== Sus scrofa PLIN2 – Perilipin-2 ==

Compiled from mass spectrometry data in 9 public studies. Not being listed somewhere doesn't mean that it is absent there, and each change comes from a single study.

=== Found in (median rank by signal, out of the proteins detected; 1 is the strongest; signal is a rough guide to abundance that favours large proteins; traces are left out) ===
- breast | rank 410 of 2200 (1 study)
- granulosa cells | rank 800 of 4300 (1 study)
- longissimus dorsi muscle | rank 930 of 5100 (1 study)
- liver | rank 1200 of 5600 (1 study)
- oocytes | rank 860 of 1700 (1 study)
- heart left ventricle | rank 1900 of 3500 (1 study)
- endometrium | rank 2300 of 5100 (1 study)
- pancreatic ductal organoids | rank 5800 of 8300 (1 study)

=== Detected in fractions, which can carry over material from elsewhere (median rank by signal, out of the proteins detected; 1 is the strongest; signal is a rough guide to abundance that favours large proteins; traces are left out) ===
- breast, decellularized extracellular matrix | rank 270 of 1300 (1 study)

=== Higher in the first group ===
- backfat of Ningxiang barrow pigs; 360 days vs 60 days of age: 1.4× (n=3)
- liver of 3-day-old wild-type piglets; born to hyperglycemic mothers vs born to normoglycemic mothers: 2.7× (n=9)

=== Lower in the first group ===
- longissimus dorsi muscle of large-body Lijiang pigs; 6 months vs 0 months old, large-body Lijiang pigs: 12× (n=3)
- longissimus dorsi muscle of small-body Lijiang pigs; 6 months vs 0 months old, small-body Lijiang pigs: 4.2× (n=3)